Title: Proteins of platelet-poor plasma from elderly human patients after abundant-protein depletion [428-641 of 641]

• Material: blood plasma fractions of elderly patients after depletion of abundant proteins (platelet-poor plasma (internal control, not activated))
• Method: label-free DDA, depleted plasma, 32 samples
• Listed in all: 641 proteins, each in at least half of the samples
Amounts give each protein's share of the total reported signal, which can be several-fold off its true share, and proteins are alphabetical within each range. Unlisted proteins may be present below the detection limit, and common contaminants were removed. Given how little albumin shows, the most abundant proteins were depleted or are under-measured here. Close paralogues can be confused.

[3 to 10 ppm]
ACTBL2 (Beta-actin-like protein 2); ACTR2 (Actin-related protein 2); ADGRF5 (Adhesion G protein-coupled receptor F5); AOC3 (Amine oxidase [copper-containing] 3); ARPC1B (Actin-related protein 2/3 complex subunit 1B); ARPC2 (Actin-related protein 2/3 complex subunit 2); CCT4 (T-complex protein 1 subunit delta); CD109 (CD109 antigen); CD93 (Complement component C1q receptor); CETP (Cholesteryl ester transfer protein); CHI3L1 (Chitinase-3-like protein 1); CKM (Creatine kinase M-type); CNN2 (Calponin-2); COPB2 (Coatomer subunit beta'); CPQ (Carboxypeptidase Q); CSPG4 (Chondroitin sulfate proteoglycan 4); CTSB (Cathepsin B); CTSS (Cathepsin S); FLT4 (Vascular endothelial growth factor receptor 3); GMFG (Glia maturation factor gamma); GOLM1 (Golgi membrane protein 1); GPNMB (Transmembrane glycoprotein NMB); HLA-A (HLA class I histocompatibility antigen, A alpha chain).
HSD17B4 (Peroxisomal multifunctional enzyme type 2); HSPA8 (Heat shock cognate 71 kDa protein); IGFBP7 (Insulin-like growth factor-binding protein 7); IGKV2-30 (Immunoglobulin kappa variable 2-30); IGKV3D-20 (Immunoglobulin kappa variable 3D-20); KIT (Mast/stem cell growth factor receptor Kit); LAMB1 (Laminin subunit beta-1); LAMP1 (Lysosome-associated membrane glycoprotein 1); LTA4H (Leukotriene A-4 hydrolase); MAPRE2 (Microtubule-associated protein RP/EB family member 2); P0DOX6 (Immunoglobulin mu heavy chain); PDE5A (cGMP-specific 3',5'-cyclic phosphodiesterase); PLS3 (Plastin-3); PODXL (Podocalyxin); PRAP1 (Proline-rich acidic protein 1); REG1A (Lithostathine-1-alpha); RGS18 (Regulator of G-protein signaling 18); SAA2 (Serum amyloid A-2 protein); SLC3A2 (Amino acid transporter heavy chain SLC3A2); TPI1 (Triosephosphate isomerase); TPM4 (Tropomyosin alpha-4 chain); YWHAZ (14-3-3 protein zeta/delta).

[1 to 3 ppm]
AARS1 (Alanine--tRNA ligase, cytoplasmic); ABHD14B (Putative protein-lysine deacylase ABHD14B); ACTN4 (Alpha-actinin-4); ACY1 (Aminoacylase-1); ADAMTSL2 (ADAMTS-like protein 2); ADGRG6 (Adhesion G-protein coupled receptor G6); ANXA7 (Annexin A7); AP1B1 (AP-1 complex subunit beta-1); APEH (Acylamino-acid-releasing enzyme); ASL (Argininosuccinate lyase); BLVRB (Flavin reductase (NADPH)); CAB39 (Calcium-binding protein 39).
CACNA2D1 (Voltage-dependent calcium channel subunit alpha-2/delta-1); CAMP (Cathelicidin antimicrobial peptide); CAPZA1 (F-actin-capping protein subunit alpha-1); CAPZB (F-actin-capping protein subunit beta); CD248 (Endosialin); CD59 (CD59 glycoprotein); CDH2 (Cadherin-2); CDV3 (Protein CDV3 homolog); CLIC4 (Chloride intracellular channel protein 4); CLINT1 (Clathrin interactor 1); CORO1A (Coronin-1A); CORO1C (Coronin-1C).
CRKL (Crk-like protein); CSRP1 (Cysteine and glycine-rich protein 1); CST6 (Cystatin-M); CTSZ (Cathepsin Z); CTTN (Src substrate cortactin); DBI (Acyl-CoA-binding protein); DBNL (Drebrin-like protein); DCTN1 (Dynactin subunit 1); DENR (Density-regulated protein); DIAPH1 (Protein diaphanous homolog 1); DPEP2 (Dipeptidase 2); EEF1B2 (Elongation factor 1-beta).
EEF1G (Elongation factor 1-gamma); EPS15 (Epidermal growth factor receptor substrate 15); ERP29 (Endoplasmic reticulum resident protein 29); F11R (Junctional adhesion molecule A); FABP4 (Fatty acid-binding protein, adipocyte); FAH (Fumarylacetoacetase); FAM3C (Protein FAM3C); FCGR2A (Low affinity immunoglobulin gamma Fc region receptor II-a); FGFR1 (Fibroblast growth factor receptor 1); FKBP1A (Peptidyl-prolyl cis-trans isomerase FKBP1A); FSTL1 (Follistatin-related protein 1); FTL (Ferritin light chain).
GMFB (Glia maturation factor beta); GSS (Glutathione synthetase); GSTP1 (Glutathione S-transferase P); HSP90AB1 (Heat shock protein HSP 90-beta); HSPH1 (Heat shock protein 105 kDa); IGHV3-15 (Immunoglobulin heavy variable 3-15); IGHV3-49 (Immunoglobulin heavy variable 3-49); IGKV4-1 (Immunoglobulin kappa variable 4-1); IGLV3-21 (Immunoglobulin lambda variable 3-21); IGLV7-46 (Immunoglobulin lambda variable 7-46); IQGAP2 (Ras GTPase-activating-like protein IQGAP2); ISLR (Immunoglobulin superfamily containing leucine-rich repeat protein).
ITLN1 (Intelectin-1); LAP3 (Cytosol aminopeptidase); LGALS1 (Galectin-1); LRRFIP1 (Leucine-rich repeat flightless-interacting protein 1); MARCO (Macrophage receptor MARCO); MB (Myoglobin); MMP9 (Matrix metalloproteinase-9); MSLN (Mesothelin); MYL12B (Myosin regulatory light chain 12B); MYLK (Myosin light chain kinase, smooth muscle); NAGLU (Alpha-N-acetylglucosaminidase); NAP1L4 (Nucleosome assembly protein 1-like 4).
NAPA (Alpha-soluble NSF attachment protein); NCAM2 (Neural cell adhesion molecule 2); NRCAM (Neuronal cell adhesion molecule); PA2G4 (Proliferation-associated protein 2G4); PACSIN2 (Protein kinase C and casein kinase substrate in neurons protein 2); PDAP1 (28 kDa heat- and acid-stable phosphoprotein); PDIA4 (Protein disulfide-isomerase A4); PGAM1 (Phosphoglycerate mutase 1); PLXNB2 (Plexin-B2); PPP1R12A (Protein phosphatase 1 regulatory subunit 12A); PPP1R9B (Neurabin-2); PRDX2 (Peroxiredoxin-2).
PRG2 (Bone marrow proteoglycan); PTPRS (Receptor-type tyrosine-protein phosphatase S); PTRHD1 (Putative peptidyl-tRNA hydrolase PTRHD1); RAB11B (Ras-related protein Rab-11B); RAP1GDS1 (Rap1 GTPase-GDP dissociation stimulator 1); RGS10 (Regulator of G-protein signaling 10); RNASE1 (Ribonuclease pancreatic); RNH1 (Ribonuclease inhibitor); ROBO4 (Roundabout homolog 4); RRBP1 (Ribosome-binding protein 1); SERPINB1 (Leukocyte elastase inhibitor); SHMT1 (Serine hydroxymethyltransferase, cytosolic).
SIGLEC5 (Sialic acid-binding Ig-like lectin 5); SND1 (Staphylococcal nuclease domain-containing protein 1); SOD2 (Superoxide dismutase [Mn], mitochondrial); SRGN (Serglycin); STIM1 (Stromal interaction molecule 1); STX7 (Syntaxin-7); TAGLN2 (Transgelin-2); TALDO1 (Transaldolase); TBCA (Tubulin-specific chaperone A); TGOLN2 (Trans-Golgi network integral membrane protein 2); TPD52L2 (Tumor protein D54); TUBB (Tubulin beta chain).
TWF2 (Twinfilin-2); TXN (Thioredoxin); VSIG4 (V-set and immunoglobulin domain-containing protein 4); XPNPEP1 (Xaa-Pro aminopeptidase 1).

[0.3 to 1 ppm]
ADAMDEC1 (ADAM DEC1); ARHGDIB (Rho GDP-dissociation inhibitor 2); B4GALT1 (Beta-1,4-galactosyltransferase 1); BASP1 (Brain acid soluble protein 1); CD99 (CD99 antigen); CDH6 (Cadherin-6); COL1A1 (Collagen alpha-1(I) chain); CTSH (Pro-cathepsin H); DMTN (Dematin); ENG (Endoglin); FBN1 (Fibrillin-1); FGL1 (Fibrinogen-like protein 1); FYN (Tyrosine-protein kinase Fyn); GGCT (Gamma-glutamylcyclotransferase); GM2A (Ganglioside GM2 activator); HLA-C (HLA class I histocompatibility antigen, C alpha chain); HSP90AA1 (Heat shock protein HSP 90-alpha); IGHV3-23 (Immunoglobulin heavy variable 3-23); INF2 (Inverted formin-2); KTN1 (Kinectin); LASP1 (LIM and SH3 domain protein 1); LGALS3 (Galectin-3); LIMS1 (LIM and senescent cell antigen-like-containing domain protein 1); LRRFIP2 (Leucine-rich repeat flightless-interacting protein 2); LSAMP (Limbic system-associated membrane protein); MAN2A1 (Alpha-mannosidase 2).
MDH1 (Malate dehydrogenase, cytoplasmic); MET (Hepatocyte growth factor receptor); MPP1 (55 kDa erythrocyte membrane protein); MST1L (Putative macrophage stimulating 1-like protein); MYOC (Myocilin); NPLOC4 (Nuclear protein localization protein 4 homolog); PAFAH1B1 (Platelet-activating factor acetylhydrolase IB subunit beta); PF4 (Platelet factor 4); PFKP (ATP-dependent 6-phosphofructokinase, platelet type); PIGR (Polymeric immunoglobulin receptor); PLEC (Plectin); PSME1 (Proteasome activator complex subunit 1); RNASE4 (Ribonuclease 4); S100A6 (Protein S100-A6); SELP (P-selectin); SH3BGRL3 (SH3 domain-binding glutamic acid-rich-like protein 3); SIRPA (Tyrosine-protein phosphatase non-receptor type substrate 1); SLC38A10 (Solute carrier family 38 member 10); SPP2 (Secreted phosphoprotein 24); STXBP2 (Syntaxin-binding protein 2); TAGLN (Transgelin); UBA52 (Ubiquitin-ribosomal protein eL40 fusion protein); UBE2L5 (Ubiquitin-conjugating enzyme E2 L5); USP5 (Ubiquitin carboxyl-terminal hydrolase 5).

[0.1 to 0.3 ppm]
BPGM (Bisphosphoglycerate mutase); CCT7 (T-complex protein 1 subunit eta); LILRA2 (Leukocyte immunoglobulin-like receptor subfamily A member 2); PAM (Peptidyl-glycine alpha-amidating monooxygenase); STOM (Stomatin).

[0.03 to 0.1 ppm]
DBN1 (Drebrin); TXNDC5 (Thioredoxin domain-containing protein 5).